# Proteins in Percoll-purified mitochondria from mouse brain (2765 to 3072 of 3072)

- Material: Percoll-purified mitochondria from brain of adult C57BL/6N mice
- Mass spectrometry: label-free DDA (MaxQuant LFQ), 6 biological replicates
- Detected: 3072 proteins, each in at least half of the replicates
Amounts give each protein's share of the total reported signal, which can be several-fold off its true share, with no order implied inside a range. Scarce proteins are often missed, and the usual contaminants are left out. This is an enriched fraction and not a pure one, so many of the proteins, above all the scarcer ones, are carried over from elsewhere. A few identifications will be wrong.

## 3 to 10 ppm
symbol	usual_location
1700025G04Rik	
Abcg2	cell membrane and apical cell membrane
Abl2	cytoplasm and cytoskeleton
Abracl	
Acsl4	mitochondrion and peroxisome
Adam10	cell membrane and Golgi
Adck5	membrane
Adss2	cytoplasm and mitochondrion
Aida	
Aimp2	cytoplasm and cytosol
Alkbh7	mitochondrion
Ankfy1	cytoplasm and endosome membrane
Ankmy2	cell projection and cilium
Ap1s1	Golgi and cytoplasmic vesicle membrane
Ap3m1	Golgi and cytoplasmic vesicle membrane
Appl2	early endosome membrane and nucleus
Arc	extracellular vesicle membrane and postsynaptic cell membrane
Arfip1	Golgi
Arhgap39	nucleus
Arih1	cytoplasm and nucleus
Arl6	cell projection and cilium membrane
Arl8a	late endosome membrane and lysosome
Aspscr1	endomembrane system and endoplasmic reticulum
Atat1	cytoplasm and membrane
Atg16l1	cytoplasm and preautophagosomal structure membrane
Atg7	cytoplasm and preautophagosomal structure
Atp23	
Atxn10	cytoplasm and perinuclear region
Bag2	
Bcan	secreted and extracellular space
Becn1	cytoplasm and Golgi
Bloc1s2	cytoplasm and cytoskeleton
Borcs7	lysosome
Camsap1	cytoplasm and cytoskeleton
Caprin1	cytoplasm and cytoplasmic ribonucleoprotein granule
Cc2d1a	cytoplasm and nucleus
Ccdc92	cytoplasm and cytoskeleton
Ccny	cell membrane
Cd151	cell membrane
Cd82	cell membrane and cytoplasmic vesicle
Cdk17	
Cebpzos	mitochondrion
Cfap418	cytoplasm and photoreceptor inner segment
Chmp2b	cytoplasm and cytosol
Clcn3	
Commd5	nucleus and cytoplasm
Cpne2	cytoplasm and nucleus
Cpped1	cytoplasm
Crtac1	secreted and extracellular space
Crybb1	
Csnk1g3/Csnk1g2/Csnk1g1	cytoplasm
Ctss	lysosome and secreted
Cyld	cytoplasm and perinuclear region
Dab2ip	cytoplasm and cell membrane
Dag1	secreted and extracellular space
Dennd10	late endosome
Dgke	membrane and cytoplasm
Dgki	cell projection and axon
Dhrs7	endoplasmic reticulum
Dmac2	mitochondrion
Dmwd	cytoplasm and nucleus
Dmxl1	
Dnajb12	endoplasmic reticulum and nucleus
Dnal1	cytoplasm and cytoskeleton
Dnlz	mitochondrion
Dock9	endomembrane system
Dpy30	nucleus and Golgi
Efr3a	cell membrane and cytoplasm
Eif4g3	
Emc4	endoplasmic reticulum
Ermp1	endoplasmic reticulum
Ero1a	endoplasmic reticulum and Golgi
Exoc2	midbody and midbody ring
Exoc6b	
Fam171b	cytoplasmic granule and membrane
Fgf12/Fgf14	nucleus
Fibp	nucleus and endomembrane system
Fmc1	mitochondrion
Fmnl2	
Fnta	
Galk1	
Gclm	
Gjb6	cell membrane and cell junction
Glipr2	Golgi
Gnpda2	cytoplasm
Gpsm1	cytoplasm and cytosol
Grn	secreted and lysosome
Gtpbp3	mitochondrion
Hapln2	secreted and extracellular space
Higd2a	mitochondrion
Hnrnph1/Hnrnph2	nucleus and nucleoplasm
Hook3	cytoplasm and cytoskeleton
Huwe1	cytoplasm and nucleus
Ids	lysosome
Ift22	cell projection and cilium
Ipo9	cytoplasm and nucleus
Irgq	lysosome and cytoplasmic vesicle
Itgb2	cell membrane and membrane raft
Itgb8	cell membrane
Kazn	cell junction and nucleus
Kcnj14/Kcnj2	membrane
Kyat1	cytoplasm and cytosol
Map7d2	cytoplasm and cytoskeleton
Mapk8	cytoplasm and nucleus
Mars1	cytoplasm and cytosol
Mdp1	
Mesd	endoplasmic reticulum
Mettl26	
Mia3	endoplasmic reticulum
Mogs	endoplasmic reticulum
Mtatp6	mitochondrion
Mtfmt	mitochondrion
Mtmr1	cell membrane and cytoplasm
Mtmr9	cytoplasm and cell projection
Myo1d	cytoplasm and perikaryon
Ncoa7	nucleus
Nedd4	cytoplasm and nucleus
Nedd4l	cytoplasm and Golgi
Nherf2	endomembrane system and nucleus
Nlgn1	cell membrane and postsynaptic density
Nploc4	cytoplasm and cytosol
Nrip2	nucleus
Nsun4	mitochondrion
Nt5c3b	cytoplasm
Nudt10/Nudt11	cytoplasm
Olfm2	secreted and synapse
Osbpl6	nucleus and cytoplasm
Padi2	cytoplasm
Pak5	mitochondrion and cytoplasm
Pank4	cytoplasm
Paox	peroxisome and cytoplasm
Pde6d	cytoplasm and cytosol
Pdlim5	postsynaptic density and presynapse
Pdzd8	endoplasmic reticulum
Pfas	cytoplasm
Phkb	cell membrane
Pik3c3	midbody and late endosome
Plekha5	
Plppr3	membrane
Ppp1r12c	cytoplasm and cytoskeleton
Ppp1r13b	cytoplasm and nucleus
Ppp1r16a	cell membrane
Ppp2r2d	cytoplasm
Ppp6r1	cytoplasm
Prkcd	cytoplasm and perinuclear region
Prmt8	cell membrane
Prr36	
Pten	cytoplasm and nucleus
Ptgs1	microsome membrane and endoplasmic reticulum
Ptprj	cell membrane and cell projection
Q9D9H8	mitochondrion
Rab30	membrane and Golgi
Rabgef1	cytoplasm and early endosome
Rabggtb	
Ralbp1	cell membrane and cytoplasm
Ralgapb	
Rasal2	
Reep1	membrane and mitochondrion
Rer1	Golgi
Rgs14	nucleus and pml body
Rnf11	early endosome and recycling endosome
Rnf141	membrane
Robo2	membrane
Rpl35	cytoplasm
Rpl38	cytoplasm
Rps7	cytoplasm and cytoskeleton
Rptor	cytoplasm and lysosome
Rragc	cytoplasm and nucleus
Rtn4rl2	cell membrane and membrane raft
RTRAF	nucleus and cytoplasm
S100a16	nucleus and nucleolus
Scpep1	secreted
Selenot	endoplasmic reticulum
Sema4a	cell membrane
Serpinh1	endoplasmic reticulum
Slc24a4	cell membrane and cytoplasm
Slc25a16	mitochondrion
Slc25a40	mitochondrion
Slc6a7	synaptic cell membrane
Spock2	secreted and extracellular space
Spry2	cytoplasm and cytoskeleton
Spryd7	
Stx8	membrane
Syt11	cytoplasmic vesicle membrane and perikaryon
Syt17	membrane
Tbl2	
Tfb1m	mitochondrion
Tmcc2	endoplasmic reticulum
Tmco1	endoplasmic reticulum and Golgi
Tmem121b	
Tmem186	mitochondrion
Tmem192	lysosome and late endosome
Tmem33	endoplasmic reticulum and melanosome
Tmod1	cytoplasm and cytoskeleton
Tnks1bp1	nucleus and cytoplasm
Tnpo3	nucleus and cytoplasm
Tph2	
Trappc10	Golgi
Trim32	cytoplasm
Trpv2	cell membrane and cytoplasm
Tsc22d4	nucleus and cytoplasm
Ttc9	
Ttc9b	
Ttpal	
Tuba8	cytoplasm and cytoskeleton
Uba3	
Ubl3	cell membrane
Ufd1	nucleus and cytoplasm
Vamp3	early endosome membrane and recycling endosome membrane
Vamp7	cytoplasmic vesicle and secretory vesicle membrane
Vamp8	lysosome and late endosome membrane
Vps37b	late endosome membrane
Vps50	recycling endosome and membrane
Washc2	early endosome membrane and cell membrane
Wdr54	vesicle and cytoplasm
Wdr77	nucleus and cytoplasm
Wipf2	cytoplasm and cytoskeleton
Xpo7	cytoplasm and nucleus
Zbtb8os	
Zdhhc5	cell membrane

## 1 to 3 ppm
gene	usual_location
Agpat1	endoplasmic reticulum
Ankrd63	
Ap1s2	Golgi and cytoplasmic vesicle membrane
Apoa1	secreted
Arvcf	cell junction and adherens junction
Asic1	cell membrane and postsynaptic cell membrane
Asphd2	membrane
Atp9a	early endosome membrane and recycling endosome membrane
Bloc1s1	mitochondrion and cytoplasm
C2cd5	cytoplasmic vesicle membrane and cytoplasm
Ca14	membrane
Camlg	endoplasmic reticulum
Capn1	cytoplasm and cell membrane
Cdk18	
Clcn7	lysosome
Coa5	
Copb1	cytoplasm and Golgi
Cops7b	cytoplasm and nucleus
Cyp2j9	
Dhcr7	endoplasmic reticulum
Diras1	cell membrane
Dmd	cell membrane and sarcolemma
Drg2	nucleus and cytoplasm
Efl1	
Efnb3	membrane
Eif3e	cytoplasm and nucleus
Ephb2/Ephb1	cell membrane and cell projection
Fam171a1	
Folh1	cell membrane
Gabra4	cell membrane and postsynaptic cell membrane
Golga7	Golgi
Gstt1	cytoplasm and nucleus
Gtpbp8	
Inpp5f	membrane and clathrin-coated pit
Itgam	cell membrane and membrane raft
Katnal1/Katna1	cytoplasm and cytoskeleton
Kcnj6	membrane
Lars1	cytoplasm
Lyn	cell membrane and nucleus
Lzts3	synapse and postsynaptic density
Map2k6	nucleus and cytoplasm
Map2k7	nucleus and cytoplasm
Mast1	cell membrane and cytoplasm
Mmgt1	endoplasmic reticulum and Golgi
Mon2	early endosome membrane
Mthfd2l	mitochondrion
Mtmr7	cytoplasm and endomembrane system
Mtss2	cytoplasm and cell projection
Nlgn4l	cell membrane and postsynaptic cell membrane
Nt5e	cell membrane
Nudt16	nucleus and nucleolus
Pcsk1	cytoplasmic vesicle and secretory vesicle
Pde4a	cytoplasm and cytosol
Pdyn	secreted
Pex19	cytoplasm and peroxisome
Phaf1	cytoplasm and preautophagosomal structure
Plcl1	cytoplasm
Plekha6	
Plekhb1	membrane and cytoplasm
Prrt1	cell membrane and synapse
Psmf1	cytoplasm and endoplasmic reticulum
Ptcd2	mitochondrion
Ptpn1	endoplasmic reticulum
Qars1	cytoplasm and cytosol
Scn3b	cell membrane
Sec11c	endoplasmic reticulum
Sema4d	cell membrane
Sgpl1	endoplasmic reticulum
Slc12a9	cell membrane and lysosome
Slc22a23	membrane
Slc25a21	mitochondrion
Smc4	nucleus and cytoplasm
Snx7	early endosome membrane
Spcs1	endoplasmic reticulum
Stk32c	
Strip1	cytoplasm
Sub1	nucleus
Tex2	endoplasmic reticulum and nucleus
Tiam2	cytoplasm and cell projection
Tmem132b	
Tmt1a	
Trpm3	cell membrane
Usp15	cytoplasm and nucleus
Vps37c	late endosome membrane
Wipi2	preautophagosomal structure membrane

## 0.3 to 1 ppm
gene_name	usual_location
Pik3r4	late endosome and cytoplasmic vesicle
Ptprf	membrane
Sidt1	membrane